**UQCR11 (Uncharacterized protein), Gallus gallus**

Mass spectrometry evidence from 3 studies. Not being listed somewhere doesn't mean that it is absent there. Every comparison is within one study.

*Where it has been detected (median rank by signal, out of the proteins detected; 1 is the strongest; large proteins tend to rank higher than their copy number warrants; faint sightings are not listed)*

- skeletal muscle [#560 of 1000 (1 study)]
- liver [#760 of 1200 (1 study)]
- brain [#1800 of 6300 (1 study)]
- chondrogenic micromass culture [#3400 of 5900 (1 study)]